## Proteins of whole barley grain from disease-free plots in a net form net blotch field trial

Mature seeds of barley cultivars were harvested from field plots free of net form net blotch, a leaf disease caused by the fungus Pyrenophora teres f. teres. These seeds are the disease-free comparison for grain from diseased plots. The seeds were ground whole, and their proteins were digested and measured by label-free data-independent mass spectrometry. Proteins were identified against the whole of UniProt, so some barley proteins carry the names of their rice, maize or Arabidopsis counterparts.

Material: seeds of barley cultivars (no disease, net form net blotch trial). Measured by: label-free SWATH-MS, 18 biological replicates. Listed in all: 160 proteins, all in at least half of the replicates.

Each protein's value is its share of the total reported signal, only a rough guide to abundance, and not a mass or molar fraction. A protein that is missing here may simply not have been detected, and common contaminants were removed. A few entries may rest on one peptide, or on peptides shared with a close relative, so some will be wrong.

rank	gene or accession	protein	matched species	abundance (ppm)	found in
1	P06470	B1-hordein	Hordeum vulgare	99000	18/18
2	BMY1	Beta-amylase	Hordeum vulgare	62000	18/18
3	PAZ1	Serpin-Z4	Hordeum vulgare	42000	18/18
4	LTP1	Non-specific lipid-transfer protein 1	Hordeum vulgare	39000	18/18
5	P06471	B3-hordein	Hordeum vulgare	37000	18/18
6	P16062	Subtilisin-chymotrypsin inhibitor CI-1A	Hordeum vulgare	32000	18/18
7	P17990	Gamma-hordein-1	Hordeum vulgare	32000	18/18
8	GAPC	Glyceraldehyde-3-phosphate dehydrogenase 1, cytosolic	Hordeum vulgare	23000	18/18
9	ITR2	Trypsin inhibitor CMc	Hordeum vulgare	21000	18/18
10	P80198	Gamma-hordein-3	Hordeum vulgare	20000	18/18
11	HINB-1	Hordoindoline-B1	Hordeum vulgare	20000	18/18
12	IAM1	Alpha-amylase inhibitor BMAI-1	Hordeum vulgare	20000	18/18
13	PAZ7	Serpin-Z7	Hordeum vulgare	19000	18/18
14	RIP30A	Protein synthesis inhibitor II	Hordeum vulgare	17000	18/18
15	PER1	1-Cys peroxiredoxin PER1	Hordeum vulgare	17000	18/18
16	PDI	Protein disulfide-isomerase	Hordeum vulgare	14000	18/18
17	WAXY	Granule-bound starch synthase 1, chloroplastic/amyloplastic	Hordeum vulgare	13000	18/18
18	IAT3	Alpha-amylase/trypsin inhibitor CMd	Hordeum vulgare	13000	18/18
19	SS1	Sucrose synthase 1	Hordeum vulgare	13000	18/18
20	TEF1	Elongation factor 1-alpha	Triticum aestivum	12000	18/18
21	P23951	26 kDa endochitinase 2	Hordeum vulgare	12000	18/18
22	HSP70	Heat shock 70 kDa protein	Zea mays	12000	18/18
23	HINB-2	Hordoindoline-B2	Hordeum vulgare	12000	18/18
24	H2A-3	Protein H2A.6	Triticum aestivum	11000	18/18
25	P34937	Triosephosphate isomerase, cytosolic	Hordeum vulgare	10000	18/18
26	ITR1	Trypsin inhibitor CMe	Hordeum vulgare	10000	18/18
27	Os01g0760600	Aspartate aminotransferase, cytoplasmic	Oryza sativa	10000	18/18
28	SS2	Sucrose synthase 2	Hordeum vulgare	9900	18/18
29	P07596	Alpha-amylase/subtilisin inhibitor	Hordeum vulgare	9600	18/18
30	NR1	Malate dehydrogenase, cytoplasmic	Beta vulgaris	9500	18/18
31	P16063	Subtilisin-chymotrypsin inhibitor CI-1B	Hordeum vulgare	9000	18/18
32	P23901	Aldose reductase	Hordeum vulgare	8900	18/18
33	IAD1	Alpha-amylase inhibitor BDAI-1	Hordeum vulgare	8800	18/18
34	PPDK1	Pyruvate, phosphate dikinase 1, chloroplastic	Oryza sativa	8700	18/18
35	P12783	Phosphoglycerate kinase, cytosolic	Triticum aestivum	8400	18/18
36	CAISE5	Glucose and ribitol dehydrogenase	Daucus carota	8300	18/18
37	THI1.2	Beta-hordothionin	Hordeum vulgare	8100	18/18
38	SlH4	Histone H4	Silene latifolia	8100	18/18
39	P08440	Fructose-bisphosphate aldolase, cytoplasmic isozyme	Zea mays	8000	18/18
40	ENO2	Enolase 2	Zea mays	7900	18/18
41	HINA	Hordoindoline-A	Hordeum vulgare	7800	18/18
42	P11955	26 kDa endochitinase 1	Hordeum vulgare	7700	18/18
43	IAT1	Alpha-amylase/trypsin inhibitor CMa	Hordeum vulgare	7400	18/18
44	LTP2	Probable non-specific lipid-transfer protein	Hordeum vulgare	7300	18/18
45	P28814	Barwin	Hordeum vulgare	7000	18/18
46	hsp16.9A	16.9 kDa class I heat shock protein 1	Triticum aestivum	6500	18/18
47	P55238	Glucose-1-phosphate adenylyltransferase small subunit, chloroplastic/amyloplastic	Hordeum vulgare	5600	18/18
48	IAT2	Alpha-amylase/trypsin inhibitor CMb	Hordeum vulgare	5500	18/18
49	RPS4	Small ribosomal subunit protein eS4	Gossypium hirsutum	5300	18/18
50	Q9ZRI8	Formate dehydrogenase, mitochondrial	Hordeum vulgare	5200	18/18
51	HSP82	Heat shock protein 82	Zea mays	5200	18/18
52	P30524	Glucose-1-phosphate adenylyltransferase large subunit 1, chloroplastic/amyloplastic	Hordeum vulgare	5100	18/18
53	O23755	Elongation factor 2	Beta vulgaris	5000	18/18
54	HVA1	ABA-inducible protein PHV A1	Hordeum vulgare	4800	18/18
55	Q43772	UTP--glucose-1-phosphate uridylyltransferase	Hordeum vulgare	4800	18/18
56	P52894	Alanine aminotransferase 2	Hordeum vulgare	4700	18/18
57	CYP	Peptidyl-prolyl cis-trans isomerase	Zea mays	4500	18/18
58	ACT1	Actin-1	Oryza sativa	4400	18/18
59	G1JSL4	Peroxygenase 1	Avena sativa	4200	18/18
60	BIPE2	Luminal-binding protein 2	Zea mays	4000	18/18
61	THI1.1	Alpha-hordothionin	Hordeum vulgare	3800	18/18
62	P06472	C-hordein	Hordeum vulgare	3800	18/18
63	RPS6	Small ribosomal subunit protein eS6	Nicotiana tabacum	3800	18/18
64	D2KFH1	Avenin-like a4	Triticum aestivum	3600	18/18
65	ATPB	ATP synthase subunit beta, mitochondrial	Nicotiana plumbaginifolia	3500	18/18
66	ANT-G2	ADP,ATP carrier protein 2, mitochondrial	Triticum aestivum	3300	18/18
67	Hsc70-1	Heat shock 70 kDa protein cognate 1	Drosophila melanogaster	3100	18/18
68	P29305	14-3-3-like protein A	Hordeum vulgare	3000	18/18
69	Os06g0701100	Eukaryotic initiation factor 4A-1	Oryza sativa	3000	18/18
70	TCTP	Translationally-controlled tumor protein homolog	Hordeum vulgare	3000	18/18
71	P02277	Histone H2A.2.2	Triticum aestivum	3000	18/18
72	HSP70-1	Heat shock 70 kDa protein 1	Arabidopsis thaliana	2900	18/18
73	GLU-1D-1D	Glutenin, high molecular weight subunit DX5	Triticum aestivum	2800	18/18
74	P33044	Antifungal protein R	Hordeum vulgare	2600	18/18
75	P04730	Gamma-gliadin	Triticum aestivum	2500	18/18
76	ADH1	Alcohol dehydrogenase 1	Hordeum vulgare	2500	18/18
77	PGM1	Phosphoglucomutase, cytoplasmic	Bromus inermis	2500	18/18
78	HSP81-2	Heat shock protein 81-2	Oryza sativa	2500	18/18
79	O22518	Small ribosomal subunit protein uS2	Glycine max	2400	18/18
80	P17991	C-hordein	Hordeum vulgare	2300	18/18
81	LRP	Small ribosomal subunit protein uS2	Brassica napus	2300	18/18
82	H2B.10	Histone H2B.10	Oryza sativa	2300	18/18
83	P12863	Triosephosphate isomerase, cytosolic	Zea mays	2200	18/18
84	GLYI-11	Lactoylglutathione lyase	Oryza sativa	2100	18/18
85	HSP17.6B	17.6 kDa class I heat shock protein 2	Arabidopsis thaliana	2000	17/18
86	ATPA	ATP synthase subunit alpha, mitochondrial	Phaseolus vulgaris	2000	18/18
87	dnaK	Chaperone protein DnaK	Helicobacter hepaticus	1900	18/18
88	PGM1	Phosphoglucomutase, cytoplasmic	Mesembryanthemum crystallinum	1800	18/18
89	RPL10	Large ribosomal subunit protein uL16	Euphorbia esula	1800	18/18
90	Q7Y052	Calmodulin	Euphorbia characias	1800	18/18
91	BADH2	Betaine aldehyde dehydrogenase 2	Oryza sativa	1700	18/18
92	CLPB1	Chaperone protein ClpB1	Oryza sativa	1700	18/18
93	NDKR	Nucleoside diphosphate kinase 1	Oryza sativa	1500	18/18
94	ENO1	Enolase	Oryza sativa	1500	18/18
95	RPL12	Large ribosomal subunit protein uL11	Prunus armeniaca	1500	18/18
96	BBBI	Bowman-Birk type trypsin inhibitor	Hordeum vulgare	1400	18/18
97	P27337	Peroxidase 1	Hordeum vulgare	1400	18/18
98	PPDK	Pyruvate, phosphate dikinase, chloroplastic	Flaveria pringlei	1400	18/18
99	RPS19A	Small ribosomal subunit protein eS19	Oryza sativa	1300	18/18
100	At3g12390	Nascent polypeptide-associated complex subunit alpha-like protein 1	Arabidopsis thaliana	1300	18/18
101	RPS5A	Small ribosomal subunit protein uS7z	Arabidopsis thaliana	1200	18/18
102	FBA1	Fructose-bisphosphate aldolase 1, cytoplasmic	Oryza sativa	1200	17/18
103	HSP70	Heat shock 70 kDa protein	Glycine max	1200	18/18
104	HSC70	Luminal-binding protein	Spinacia oleracea	1200	18/18
105	P20230	Defensin-like protein 1	Hordeum vulgare	1100	18/18
106	CATB	Catalase isozyme B	Oryza sativa	1100	18/18
107	BLT63	Elongation factor 1-alpha	Hordeum vulgare	1100	18/18
108	Os06g0571400	Elongation factor 1-gamma 3	Oryza sativa	1100	18/18
109	TUBA3	Tubulin alpha-3 chain	Hordeum vulgare	1000	18/18
110	NDPK1	Nucleoside diphosphate kinase 1	Spinacia oleracea	1000	18/18
111	P42210	Phytepsin	Hordeum vulgare	990	18/18
112	RIP30	Protein synthesis inhibitor I	Hordeum vulgare	960	18/18
113	Q08062	Malate dehydrogenase, cytoplasmic	Zea mays	950	18/18
114	GAPC	Glyceraldehyde-3-phosphate dehydrogenase, cytosolic	Magnolia liliiflora	930	18/18
115	RPS23A	Small ribosomal subunit protein uS12z	Arabidopsis thaliana	910	18/18
116	Os05g0573700	Ketol-acid reductoisomerase, chloroplastic	Oryza sativa	900	18/18
117	EMH2	Em protein H2	Triticum aestivum	890	18/18
118	lprB	Putative lipoprotein LprB	Mycobacterium leprae	880	18/18
119	RPS5	Small ribosomal subunit protein uS7	Cicer arietinum	840	18/18
120	P33045	Antifungal protein S	Hordeum vulgare	830	18/18
121	SHM4	Serine hydroxymethyltransferase 4	Arabidopsis thaliana	790	18/18
122	DHN4	Dehydrin DHN4	Hordeum vulgare	790	18/18
123	RpS28b	Small ribosomal subunit protein eS28	Drosophila melanogaster	750	18/18
124	MUB2	Ubiquitin-ribosomal protein eS31y fusion protein	Hordeum vulgare	750	18/18
125	RPL3	Large ribosomal subunit protein uL3	Oryza sativa	740	18/18
126	UAM1	UDP-arabinopyranose mutase 1	Oryza sativa	690	18/18
127	GAPC	Glyceraldehyde-3-phosphate dehydrogenase, cytosolic	Ranunculus acris	670	17/18
128	ARF2-A	ADP-ribosylation factor 2-A	Arabidopsis thaliana	670	18/18
129	RP-P0	Large ribosomal subunit protein uL10	Zea mays	660	18/18
130	Q9XF41	Profilin-2	Malus domestica	650	18/18
131	FPS	Farnesyl pyrophosphate synthase	Zea mays	640	18/18
132	GLU-D1-2B	Glutenin, high molecular weight subunit DY10	Triticum aestivum	600	17/18
133	P19951	Small ribosomal subunit protein uS11y	Zea mays	560	18/18
134	P85920	Malate dehydrogenase	Pseudotsuga menziesii	530	18/18
135	HSP17.4A	17.4 kDa class I heat shock protein	Arabidopsis thaliana	520	18/18
136	LTP3	Probable non-specific lipid-transfer protein 3	Triticum aestivum	480	18/18
137	RPS11	Small ribosomal subunit protein uS17	Zea mays	440	18/18
138	P84964	Defensin Tm-AMP-D1.2	Triticum monococcum	420	18/18
139	RPS3A	Small ribosomal subunit protein uS3z	Arabidopsis thaliana	420	17/18
140	SBE1	1,4-alpha-glucan-branching enzyme, chloroplastic/amyloplastic	Oryza sativa	400	18/18
141	Q9AYP4			390	18/18
142	Os06g0486800	Formate dehydrogenase 1, mitochondrial	Oryza sativa	370	17/18
143	CDC48	Cell division cycle protein 48 homolog	Glycine max	370	18/18
144	ME6	NADP-dependent malic enzyme, chloroplastic	Oryza sativa	360	17/18
145	PDI	Protein disulfide-isomerase	Triticum aestivum	360	17/18
146	RPS13	Small ribosomal subunit protein uS15	Zea mays	360	18/18
147	RPL23AB	Large ribosomal subunit protein uL23y	Arabidopsis thaliana	350	18/18
148	RPL7	Large ribosomal subunit protein uL30	Pongo abelii	330	18/18
149	P68430	Histone H3.2	Onobrychis viciifolia	310	18/18
150	YAH3	Histone H3.2	Lilium longiflorum	290	16/18
151	RPL37AB	Large ribosomal subunit protein eL43z	Arabidopsis thaliana	280	18/18
152	P45851	Oxalate oxidase 2	Hordeum vulgare	270	17/18
153	METE	5-methyltetrahydropteroyltriglutamate--homocysteine methyltransferase	Mesembryanthemum crystallinum	230	18/18
154	HMT-2	Homocysteine S-methyltransferase 2	Zea mays	190	16/18
155	DHN1	Dehydrin DHN1	Hordeum vulgare	140	16/18
156	RPS15	Small ribosomal subunit protein uS19	Oryza sativa	83	15/18
157	RPL8B	Large ribosomal subunit protein uL2y	Arabidopsis thaliana	72	15/18
158	Os03g0162200	Probable histone H2A variant 1	Oryza sativa	39	16/18
159	LOX1.1	Linoleate 9S-lipoxygenase 1	Hordeum vulgare	35	12/18
160	IMDH3	3-isopropylmalate dehydrogenase 3, chloroplastic	Arabidopsis thaliana	25	16/18

The list is led by the main storage proteins and abundant enzymes of the endosperm: B- and gamma-hordeins, beta-amylase and serpin-Z4, together with lipid-transfer protein 1 and a large group of protease and alpha-amylase inhibitors. Defence proteins such as chitinases, barwin and thionins, and enzymes of glycolysis and starch synthesis, are also prominent. Because whole grains were ground, embryo and aleurone proteins are mixed with those of the starchy endosperm. Values are shares of the total protein signal in each sample, not absolute amounts.